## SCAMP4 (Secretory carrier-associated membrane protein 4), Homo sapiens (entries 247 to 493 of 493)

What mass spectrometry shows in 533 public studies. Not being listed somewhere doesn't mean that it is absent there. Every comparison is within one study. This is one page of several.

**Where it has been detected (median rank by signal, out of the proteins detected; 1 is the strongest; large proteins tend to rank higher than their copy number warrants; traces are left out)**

- low-grade serous ovarian carcinoma cell lines: #3400 of 5500 (1 study)
- HFFF-TERT fibroblasts (Homo sapiens with Vaccinia virus): #3900 of 7200 (1 study)
- UM-UC-3 cells: #3300 of 5200 (1 study)
- pancreatic tumor: #4200 of 8200 (2 studies, 3800 to 4600)
- Hep3B2.1-7 cells: #3800 of 6600 (1 study)
- SNU-C5 cells (Homo sapiens with Escherichia coli): #4500 of 9100 (1 study)
- lung: #4400 of 8800 (3 studies, 3100 to 4700)
- SNU-C5 cells: #4200 of 8000 (1 study)
- OCI-AML3 cells: #3400 of 5200 (2 studies, 2700 to 4100)
- MRC-5 cells: #3600 of 5900 (1 study)
- leukemic stem/progenitor cells: #4200 of 7800 (1 study)
- A549-ACE2 cells (Homo sapiens with Severe acute respiratory syndrome coronavirus 2): #3700 of 6000 (2 studies, 3400 to 3900)
- MRC-5 cells (Homo sapiens with Simian adenovirus Y25 with Severe acute respiratory syndrome coronavirus 2): #3700 of 5900 (1 study)
- pleura: #3600 of 5500 (1 study)
- jejunal enteroids: #3900 of 6700 (1 study)
- Kasumi-1 cells: #3700 of 5900 (1 study)
- A549-ACE2 cells: #3700 of 6000 (2 studies, 3500 to 4000)
- KYSE-270 cells: #4400 of 8300 (1 study)
- LPS141 cells: #4400 of 8200 (1 study)
- ML-2 cells: #3700 of 5800 (1 study)
- HEL cells: #3600 of 5500 (1 study)
- BLM cells: #4300 of 7700 (1 study)
- synovial membrane: #4100 of 7000 (1 study)
- SU.86.86 cells: #4400 of 7900 (1 study)
- SK-MEL-147 cells: #4400 of 8000 (1 study)
- HaCaT cells: #4500 of 8400 (3 studies, 4400 to 5700)
- HL-60 cells: #3700 of 5500 (2 studies, 3600 to 3700)
- OVCAR-3 cells: #4600 of 8700 (2 studies, 3200 to 6000)
- ovarian clear cell carcinoma cells: #3900 of 6100 (1 study)
- SW1463 cells: #4600 of 8600 (1 study)
- A549 cells (Homo sapiens with Influenza B virus): #3700 of 5300 (1 study)
- peripheral blood leukemia cells: #3800 of 5600 (1 study)
- fibroblasts (Homo sapiens with Human betaherpesvirus 5): #4200 of 6900 (1 study)
- BJ-5ta cells: #4100 of 6400 (1 study)
- SKOV3-IP1 cells: #4000 of 6300 (1 study)
- kidney cortex: #4000 of 6200 (1 study)
- Jurkat cells: #4400 of 7500 (3 studies, 1700 to 4500)
- HaCaT cells (Homo sapiens with Human alphaherpesvirus 1): #4200 of 6600 (1 study)
- NALM-6 cells: #4600 of 8100 (1 study)
- soleus muscle: #3900 of 5800 (1 study)
- NCI-H929 cells: #4700 of 8500 (1 study)
- NB4 cells: #4000 of 6000 (1 study)
- OECM-1 cells: #4200 of 6700 (1 study)
- MEG-01 cells: #4400 of 7300 (2 studies, 4100 to 4700)
- Huh7 cells (Homo sapiens with SARS coronavirus): #4200 of 6500 (1 study)
- Mono-Mac-6 cells: #4000 of 6000 (1 study)
- lentoid bodies: #4900 of 8700 (1 study)
- iPSC-derived midbrain progenitor cells: #4300 of 6700 (1 study)
- bone marrow mesenchymal stem cells: #4400 of 7100 (1 study)
- DAOY cells: #4500 of 7000 (1 study)
- LM2 cells: #4600 of 7400 (1 study)
- KG-1a cells: #4200 of 6000 (1 study)
- mesenchymal stem cells: #4600 of 7200 (2 studies, 4300 to 4800)
- KG-1 cells: #4200 of 6000 (1 study)
- embryonic stem cells: #5100 of 9000 (3 studies, 2500 to 6500)
- HT-1080 cells: #5000 of 8500 (2 studies, 4200 to 5800)
- MEL202 R625G-DEG cells: #4800 of 7900 (1 study)
- N/TERT-1 keratinocytes: #4500 of 6900 (1 study)
- U1 cells (Homo sapiens with Human immunodeficiency virus 1): #4400 of 6400 (1 study)
- LNCaP AI cells: #4500 of 6700 (1 study)
- HFFF2 cells (Homo sapiens with Human betaherpesvirus 5): #4600 of 6800 (1 study)
- HFFF2 cells: #4500 of 6700 (1 study)
- OCI-Ly1 cells: #4900 of 7900 (1 study)
- Ramos cells: #4600 of 6800 (1 study)
- JJN-3 cells: #5100 of 8400 (1 study)
- hESC-derived organoids: #4700 of 7200 (1 study)
- osteosarcoma cells: #4700 of 7100 (1 study)
- SK-MEL-28 cells: #5900 of 11000 (1 study)
- melanoma: #4900 of 7400 (2 studies, 4700 to 5100)
- LS1034 cells: #5000 of 7900 (1 study)
- GAMG cells: #4900 of 7400 (1 study)
- 1321N1 cells: #5900 of 11000 (1 study)
- iPSC-derived cardiac cells: #4800 of 6800 (1 study)
- embryoid bodies: #5000 of 7200 (1 study)
- MDA-MB-468 cells: #6200 of 11000 (1 study)
- iPSC-derived neuronal cells: #5300 of 7600 (1 study)
- lymphoma cell lines: #6100 of 9100 (1 study)
- LS180 cells: #7000 of 11000 (1 study)

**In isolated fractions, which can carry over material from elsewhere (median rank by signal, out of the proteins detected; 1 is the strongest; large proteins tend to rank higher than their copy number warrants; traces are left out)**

- NBL-S cells, plasma membrane: #220 of 4800 (1 study)
- NGP cells, plasma membrane: #250 of 5500 (1 study)
- ARPE-19 cells, late endosomes: #170 of 2400 (1 study)
- ARPE-19 cells, early endosomes: #190 of 2600 (1 study)
- Kelly cells, plasma membrane: #220 of 3400 (1 study)
- A549 cells, early endosomes (Homo sapiens with Influenza A virus): #350 of 7400 (1 study)
- SK-N-BE(2)-C cells, plasma membrane: #320 of 4900 (1 study)
- NB-EBC1 cells, plasma membrane: #350 of 5000 (1 study)
- SH-SY5Y cells, plasma membrane: #330 of 4600 (1 study)
- A549 cells, late endosomes (Homo sapiens with Influenza A virus): #470 of 7200 (1 study)
- MRC-5 cells, membranes: #320 of 2800 (1 study)
- P493-6 cells, membranes: #340 of 2700 (1 study)
- neuroblastoma xenograft, plasma membrane: #420 of 4300 (1 study)
- IMR-5 cells, plasma membrane: #460 of 4500 (1 study)
- MCF10A cells, extracellular vesicles: #230 of 1000 (1 study)
- HEK293 cells, mitochondria: #620 of 7000 (2 studies, 540 to 710)
- ARPE-19 cells, extracellular vesicles: #330 of 1700 (1 study)
- myoblasts, membranes: #450 of 3000 (1 study)
- rhabdomyosarcoma cells, membranes: #550 of 4500 (1 study)
- SK-N-AS cells, plasma membrane: #600 of 4400 (1 study)
- IMR-90 cells, soluble fraction: #790 of 7100 (1 study)
- MDA-MB-231 cells, extracellular vesicles: #450 of 1900 (2 studies, 410 to 480)
- glioblastoma cells, mitochondria-associated membranes: #940 of 7500 (1 study)
- lung, extracellular vesicles: #460 of 1800 (1 study)
- K562 cells, mitochondria insoluble fraction: #600 of 2700 (1 study)
- MDA-MB-231 cells, membranes: #800 of 4300 (1 study)
- NLF cells, plasma membrane: #890 of 4300 (1 study)
- U2OS cells, mitochondrial membranes: #870 of 3600 (1 study)
- LNCaP cells, extracellular vesicles: #910 of 3800 (1 study)
- SHEP21N cells, membranes: #860 of 3200 (1 study)
- virions (Zaire ebolavirus with Homo sapiens): #900 of 3300 (1 study)
- fibroblasts, mitochondria-enriched membranes: #860 of 3100 (1 study)
- HCT116 cells, membranes: #990 of 3800 (1 study)
- engineered vascular tissue, ECM-enriched extract (guanidine): #1600 of 7800 (1 study)
- engineered vascular tissue, soluble extract: #1800 of 8100 (1 study)
- IMR-90 cells, insoluble fraction: #1800 of 7300 (1 study)

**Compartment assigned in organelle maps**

- plasma membrane: MRC-5 cells, HFFF2 cells
- Golgi apparatus, including endosome and lysosome: MCF7 cells
- lysosome: SGBS preadipocytes
- endoplasmic reticulum/sarcoplasmic reticulum: iPSC-CMs

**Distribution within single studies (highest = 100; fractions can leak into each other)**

- biliary tract cancer cell lines 100, central nervous system cancer cell lines 83, pancreas cancer cell lines 77, upper aerodigestive tract cancer cell lines 72, down to haematopoietic and lymphoid cancer cell lines 32
- hCMEC/D3 cells plasma membrane 100, HBMEC/ciB cells plasma membrane 69, hCMEC/D3 cells crude membranes 57, HBMEC/ciB cells crude membranes 43
- HCC1419 cells 100, HCC1143 cells 75, CAL-51 cells 70, T47D cells 69, down to SUM149PT cells 43
- foreskin fibroblasts 100, embryoid bodies 43, induced pluripotent stem cells 24
- foreskin fibroblasts 100, embryoid bodies 85, embryonic stem cells 47
- SK-MEL-1 cells 100, SH-4 cells 82, G-361 cells 82, RPMI-7951 cells 80, down to A375 cells 45
- COR-L24 cells 100, TT cells 52, SU.86.86 cells 42, KYSE-270 cells 40
- SK-N-AS cells 100, HEK293T cells 92, CAL-33 cells 69, Jurkat cells 29
- stromal vascular fraction 100, white adipose tissue 64, adipocytes 38
- Hep3B cells 100, SNU-387 cells 95, Huh7 cells 87, HuH-1 cells 75, down to HuH-6 cells 26
- NCI-H1975 cells 100, MCF7 cells 58, SK-MEL-2 cells 56, NCI-H2030 cells 55, down to Jurkat cells 17
- U266 cells extracellular vesicles 100, MM.1S cells extracellular vesicles 28, H929 cells extracellular vesicles 5
- Panc 10.05 cells 100, AsPC-1 cells 92, MIA PaCa-2 cells 53, PANC-1 cells 50, down to SW1990 cells 10
- Hep3B cells 100, SNU-387 cells 93, Huh7 cells 87, PH5CM-LTb1 cells 80, down to Huh-6 cells 26
- GIN31 cells 100, astrocytes 70, GIN28 cells 61, GIN8 cells 49
- GIN31 cells membranes 100, GIN28 cells membranes 59, astrocytes membranes 45, GIN8 cells membranes 44
- SK-OV-3 cells 100, KURAMOCHI cells 57, CaOV3 cells 55, A2780 cells 46, down to OVSAHO cells 18
- fractions of neural stem cells: nucleus 100, whole 62, cytosol 42
- K562 cells 100, NOMO-1 cells 42, MOLM-16 cells 31
- fractions of MDA-MB-231 cells: large extracellular vesicles 100, motile vesicles 88, blebbisomes 67, small extracellular vesicles 43

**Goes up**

- 6 Gy irradiation (48 h) vs untreated, in PBRM1 knockout cells, in human 1BR3-hTERT immortalized fibroblasts: 1.4× (n=2)
- dBET6-resistant vs parental, in human A1847 ovarian cancer cells: 1.5× (n=4)
- PR8 virus with NS1 F103/M106 infection vs mock, in human A549 cells: 1.6× (n=6)
- cortical organoids (BrainPhys medium) vs undifferentiated iPSCs, in 10-week cortical organoids differentiated from human induced pluripotent stem cells vs human induced pluripotent stem cells (UCLiOO017-A-1 line): quantified only in BrainPhys organoid (n=3)
- STM METTL3 inhibitor vs DMSO, in cultured human cells: 1.4× (n=4)
- conversion into adipocyte-like cells vs non-converted fibroblasts, in normal human dermal fibroblasts cultured in vitro: 1.8× (n=6)
- embryoid bodies vs iPSCs, in embryoid bodies differentiated from human hi12 iPSCs vs human hi12 induced pluripotent stem cells: 1.8× (n=3)
- embryoid body differentiation vs undifferentiated stem cells, in embryoid bodies differentiated from human H9 embryonic stem cells vs human H9 embryonic stem cells: 1.7× (n=3)
- embryoid body differentiation vs undifferentiated stem cells, in embryoid bodies differentiated from human HS980 embryonic stem cells vs human HS980 embryonic stem cells: 1.4× (n=3)
- YRDC knockdown vs control knockdown, both in high threonine medium, in human GSC456 glioblastoma stem cells: 1.3× (n=4)
- gefitinib-resistant HCC827/GR vs parental HCC827, in human HCC827 lung adenocarcinoma cells: 1.6× (n=3)
- ATP5F1B knockout vs wild type, in human HEK293 cells: 1.5× (n=3)
- hypoxia (1% O2, 1 week) vs normoxia (21% O2), in human HEK293 wild-type cells: 2.2× (n=3)
- 14 days on 2D polystyrene vs day 0, in CD34-positive hematopoietic stem cells from mobilized peripheral blood of healthy donors, expanded in vitro: 2.5× (n=4)
- 14 days on 3D PDMS scaffolds vs day 0, in CD34-positive hematopoietic stem cells from mobilized peripheral blood of healthy donors, expanded in vitro: 2.3× (n=4)
- HCMV infection (72 h) vs mock, in ZAP knockout cells, in human HFF-1 foreskin fibroblasts: 2.4× (n=4)
- Torin2 (24 h) vs DMSO, in human HMC3 microglial cells: 1.7× (n=3)
- MERS-CoV infection (24 h) vs mock, in human Huh7 hepatoma cells: 1.4× (n=3)
- day 7 vs day 0 of differentiation, in human imBMEP-A immortalized bone marrow erythroid progenitor cells: 2× (n=8)
- replicative senescent vs proliferative, in total lysate of human IMR90 lung fibroblasts: 1.5× (n=4)
- Ngn2-induced neurons (18 days) vs hiPSCs, in human hiPSC-derived Ngn2-induced neurons vs human hiPSCs: quantified only in iN neurons (n=2)
- day 2 vs day 0 of neuronal differentiation, in H9 human embryonic stem cells differentiating into induced neurons by NGN2 induction: 1.3× (n=2)
- day 4 vs day 0 of neuronal differentiation, in H9 human embryonic stem cells differentiating into induced neurons by NGN2 induction: 1.7× (n=2)
- day 6 vs day 0 of neuronal differentiation, in H9 human embryonic stem cells differentiating into induced neurons by NGN2 induction: 2× (n=2)
- day 8 vs day 0 of neuronal differentiation, in H9 human embryonic stem cells differentiating into induced neurons by NGN2 induction: 2× (n=2); this study has 2 more such comparisons
- day 14 of neuronal induction vs undifferentiated iPSCs, in human iPSC-derived cells carrying doxycycline-inducible NGN2, cultured feeder-free: 1.8× (n=3)
- day 17 of differentiation vs day 0, in human induced pluripotent stem cells differentiated into keratinocytes in culture: 5.5× (n=5)
- day 5 vs day 3 of doxycycline-induced NGN3 differentiation, in human NGN3-inducible iPSC-derived neurons (NGN3m line) differentiated in culture: quantified only in Day 5 (n=3)
- day 4 of differentiation vs day 0 iPSCs, in human Ff-I01 iPSCs differentiated into hepatocyte-like cells in 2D culture: 1.5× (n=2)
- day 7 of differentiation vs day 0 iPSCs, in human Ff-I01 iPSCs differentiated into hepatocyte-like cells in 2D culture: 1.9× (n=3)
- day 9 of differentiation vs day 0 iPSCs, in human Ff-I01 iPSCs differentiated into hepatocyte-like cells in 2D culture: 2× (n=3)
- day 11 of differentiation vs day 0 iPSCs, in human Ff-I01 iPSCs differentiated into hepatocyte-like cells in 2D culture: 2× (n=3); this study has 3 more such comparisons
- ATP6V1E1 knockdown vs non-targeting control, in lysosomes isolated by Lyso-IP from human K562 CRISPRi cells (total lysosomal extract): 1.4× (n=3)
- LNCaP prostate cancer cells vs benign RWPE-1 cells, both in MEM, in human LNCaP prostate cancer cells vs human RWPE-1 benign prostate epithelial cells: 3.1× (n=3)
- 10 nM R1881 vs ethanol vehicle, in human LNCaP cells grown in charcoal-stripped serum medium: 1.8× (n=3)
- compound T (48 h) vs DMSO, in human LNCaP cells: 1.5× (n=3)
- long-term estrogen-deprived (LTED) cells in their own estrogen-free medium vs parental cells in normal medium, in human MCF7 breast cancer cells: 1.6× (n=3)
- palbociclib (7 days) vs DMSO, in serum-containing medium, in human MDA-MB-231 breast cancer cells: 1.9× (n=2)
- palbociclib (7 days) vs DMSO, serum-free medium for the last 24 h, in human MDA-MB-231 breast cancer cells: 1.6× (n=3)
- 100 nM crenolanib vs DMSO control, in extracellular vesicles secreted by human MOLM-14 acute myeloid leukemia cells: 1.3× (n=3)
- CAF-induced MDSC vs immature dendritic cells, in monocyte-derived myeloid cells from healthy human blood donors: 1.5× (n=3)
- PC3 prostate cancer cells vs benign RWPE-1 cells, both in MEM, in human PC3 prostate cancer cells vs human RWPE-1 benign prostate epithelial cells: 1.5× (n=3)
- day 8 vs day 0 of neuronal induction, 2D culture, in human ReNcell neural stem cells differentiated into neurons: 1.9× (n=2)
- day 18 vs day 0 of neuronal induction, 2D culture, in human ReNcell neural stem cells differentiated into neurons: 1.9× (n=2)
- day 8 vs day 0 of neuronal induction, 3D culture, in human ReNcell neural stem cells differentiated into neurons: 1.8× (n=2)
- palbociclib 6 days vs 2 days, in human RPE1 cells arrested in G1 with palbociclib: 1.5× (n=3)
- differentiated vs undifferentiated, wild type, in human SH-SY5Y neuroblastoma cells: 2.2× (n=3)
- 4 days vs 0 min of differentiation, in human pluripotent stem cells differentiating into cerebral organoids: 1.8× (n=4)
- 8 days vs 0 min of differentiation, in human pluripotent stem cells differentiating into cerebral organoids: 2.2× (n=4)
- MZ1-resistant vs parental, in human SUM159 breast cancer cells: 2.1× (n=4)
- PMA-differentiated M0 macrophages vs undifferentiated THP-1 monocytes, in PMA-differentiated human THP-1 macrophages vs human THP-1 cells: 2.9× (n=3)
- temozolomide for 6 days vs untreated, in human U251 glioblastoma cells under continuous temozolomide treatment: 1.8× (n=5)
- temozolomide for 10 days vs untreated, in human U251 glioblastoma cells under continuous temozolomide treatment: 1.5× (n=5)
- U266 EVs vs MM.1s EVs, in extracellular vesicles from human U266 multiple myeloma cells vs extracellular vesicles from human MM.1s multiple myeloma cells: 3.2× (n=3)

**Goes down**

- SARS-CoV-2 infection (24 h) vs mock, in human Calu-3 cells: 1.4× (n=3)
- STIL vs FOXJ1-negative epithelium, in laser-microdissected epithelial cells from human fallopian tube lesions and high-grade serous carcinoma: 1.5× (n=8)
- invasive carcinoma vs FOXJ1-negative epithelium, in laser-microdissected epithelial cells from human fallopian tube lesions and high-grade serous carcinoma: 3× (n=6)
- MARCHF6 knockout vs non-targeting control, in human HEK293T cells: 1.4× (n=3)
- iPSC 201B7 vs parental dermal fibroblasts, in human induced pluripotent stem cells 201B7 vs human dermal fibroblasts HDF1388 in culture: 2.6× (n=3)
- passage 0 vs day 17 of differentiation, in human induced pluripotent stem cells differentiated into keratinocytes in culture: 3.1× (n=5)
- hepatocellular carcinoma vs intrahepatic cholangiocarcinoma on normal liver, in fresh-frozen tumour tissue from patients with liver or bile duct cancers: 1.9× (n=6)
- formalin-fixed paraffin-embedded vs fresh frozen preservation, in WHO grade I meningioma tumour tissue from patients: 1.6× (n=8)
- EZH2 inhibitor vs DMSO, in human OCI-Ly18 diffuse large B cell lymphoma cells: 2.3× (n=4)
- DOT1L inhibitor plus EZH2 inhibitor vs DMSO, in human OCI-Ly18 diffuse large B cell lymphoma cells: 1.6× (n=4)
- 5 uM brequinar (7 days) vs DMSO, in human PaTu-8902 pancreatic cancer cells: 1.4× (n=3)
- etoposide-resistant WERI-ETOR vs parental WERI-RB1, in human WERI-RB1 retinoblastoma cells: 1.7× (n=5)

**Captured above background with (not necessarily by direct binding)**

- HA-SARS-CoV-2 NSP6 pull-down vs control pull-down, in anti-HA pull-downs from human A549 cells expressing HA-tagged viral proteins: quantified only in SARS2 NSP6 (n=4)
- FLAG-PLIN5 pull-down vs FLAG-β-Gal pull-down, in anti-FLAG pull-downs from human AC16 cardiomyocytes: quantified only in PLIN5 wt IP (n=3)
- FLAG-PLIN5(Δ461-463) pull-down vs FLAG-β-Gal pull-down, in anti-FLAG pull-downs from human AC16 cardiomyocytes: quantified only in PLIN5 Δ461-463 IP (n=3)
- wild-type Sec61b pull-down vs control pull-down, in Sec61b pull-downs from human HEK293 cells: quantified only in Sec61b WT (n=2)
- wild-type Sec61b pull-down with ER stress-inducing drug vs control pull-down, in Sec61b pull-downs from human HEK293 cells: quantified only in Sec61b WT + drug (n=2)
- EGFP-MAST1 truncation mast27 pull-down vs EGFP alone, in GFP-Trap pull-downs from human HEK293 cells overexpressing EGFP-tagged constructs: quantified only in MAST1 trunc 27 (n=3)
- EGFP-MAST1 truncation mast116 pull-down vs EGFP alone, in GFP-Trap pull-downs from human HEK293 cells overexpressing EGFP-tagged constructs: quantified only in MAST1 trunc 116 (n=3)
- EGFP-MAST1 truncation mast168 pull-down vs EGFP alone, in GFP-Trap pull-downs from human HEK293 cells overexpressing EGFP-tagged constructs: quantified only in MAST1 trunc 168 (n=3)
- ZDHHC7(L57G) vs wild-type ZDHHC7, both labelled with 20-Bz probe, in probe-labelled, click-enriched proteins from human HEK293T cells overexpressing ZDHHC7: 2.3× (n=4)
- YnPal probe vs palmitic acid control, in NeutrAvidin pull-downs of clicked lipid-probe-labelled proteins from human HEK293T cells: quantified only in YnPal wild type (n=2)
- FAM134B BiCAP pull-down vs control vector pull-down, in anti-GFP BiCAP pull-downs from human HEK293T cells co-expressing V1 and V2 constructs: 4.6× (n=3)
- FAM134B BiCAP pull-down vs control vector pull-down, both with Torin 1, in anti-GFP BiCAP pull-downs from human HEK293T cells co-expressing V1 and V2 constructs: 4.2× (n=3)
- PXN full-length pull-down vs eDHFR control, in Virotrap particle anti-FLAG pull-downs from human HEK293T cells: quantified only in PXN full-length (n=3)
- with hydroxylamine vs without hydroxylamine, in acyl-biotin exchange pull-downs from human HEK293T cells: quantified only in with hydroxylamine (n=2)
- alk-16 labelling vs DMSO, both hydroxylamine eluted, in click chemistry streptavidin pull-downs (hydroxylamine eluted) from human HEK293T cells: quantified only in alk-16 (n=3)
- FLAG-USP19 pull-down vs FLAG-MXRA8 pull-down, in anti-FLAG pull-downs from human HEK293T cells: 4.7× (n=4)
- mEGFP-SEC22B pull-down vs mEGFP alone pull-down, in GFP-Trap pull-downs from lentivirally transduced human HUVECs: 12× (n=3)
- anti-G9a pull-down vs control IgG pull-down, in immunoprecipitates from human induced pluripotent stem cells: quantified only in G9a IP (n=3, technical repeats)
- HSP27 immunoprecipitation vs beads-only control, in anti-HSP27 immunoprecipitations from human LNCaP prostate cancer cells: quantified only in HSP27 IP (n=3)
- Flag-UBL3 pull-down vs Flag-UBL3 C113/114A mutant pull-down, in anti-FLAG pull-downs from human MDA-MB-231 cells: quantified only in Flag-UBL3 (n=3)
- ZDHHC20(Y181G) vs wild-type ZDHHC20, both labelled with 18-Bz probe, in probe-labelled, click-enriched proteins from human PANC-1 cells overexpressing ZDHHC20: quantified only in Y181G mutant (n=4)
- GFP-FAM134B pull-down vs GFP alone, in anti-GFP pull-downs from human U2OS cells: quantified only in FAM134B DMSO (n=3)

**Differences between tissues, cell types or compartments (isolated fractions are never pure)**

- primary adipocytes vs stromal vascular fraction, in Homo sapiens: 2.6× lower (n=7)
- density fraction 4 (endo-lysosomal-enriched EVs) vs fraction 1 (plasma membrane-enriched EVs), in extracellular vesicles isolated by density gradient from postmortem brain tissue of individuals with Alzheimer's disease: 3.1× higher (n=8)
- density fraction 8 vs fraction 1, in extracellular vesicles isolated by density gradient from postmortem brain tissue of individuals with Alzheimer's disease: 3.8× higher (n=5)
- membrane/organelle fraction vs cytosol, resting cells, in Homo sapiens CD4+ T cells: 3.3× higher (n=3)
- FOXJ1-positive vs FOXJ1-negative epithelium, in laser-microdissected epithelial cells from human fallopian tube lesions and high-grade serous carcinoma: 1.6× higher (n=25)
- fibroblasts vs iPSCs, in Homo sapiens: 4.1× higher (n=3)
- foreskin fibroblasts vs H9 embryonic stem cells, in Homo sapiens: 2× higher (n=3)
- foreskin fibroblasts vs HS980 embryonic stem cells, in Homo sapiens: 1.5× higher (n=3)
- nuclear vs cytoplasmic fraction, mock-infected, in Homo sapiens foreskin fibroblasts: 1.7× lower (n=3)
- plasma membrane vs crude membrane in HBMEC/ciB cells, in Homo sapiens HBMEC/ciB cells: 1.5× higher (n=3)
- plasma membrane vs crude membrane in hCMEC/D3 cells, in Homo sapiens hCMEC/D3 cells: 1.7× higher (n=3)
- hepatic stellate cells vs hepatocytes, in Homo sapiens: 4× higher (n=3)
- KURAMOCHI vs OVSAHO cells, in Homo sapiens: 2.9× higher (n=6)
- KURAMOCHI vs NIHOVCAR3 cells, in Homo sapiens: 1.5× higher (n=6)
- CD44-negative GLAST-negative oligodendrocyte-like cells vs CD44-positive GLAST-positive astrocyte-like cells, in sorted cells of the IDH1-mutant astrocytoma-derived line LGG275 after growth factor withdrawal: 1.8× lower (n=3)
- MoVes vs small EVs, in extracellular vesicles from human MDA-MB-231 breast cancer cells: 2.1× higher (n=3)
- nucleus vs whole cell input, in human neural stem cells: 1.6× higher (n=4)
- nucleus vs cytosol, in human neural stem cells: 2.3× higher (n=4)
- RKO cells vs iPSCs, in Homo sapiens: 2.8× higher (n=3)

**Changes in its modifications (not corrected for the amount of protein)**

- K185 ubiquitylation (GlyGly on lysine) (Q969E2): atrial fibrillation vs sinus rhythm, in left atrial appendage tissue of patients undergoing cardiac valve surgery: 2.5× higher (n=3)
- S200 phosphorylation (Q969E2): 10% serum (10 min) vs untreated, in human ML-1 cells: 7.1× lower (n=4)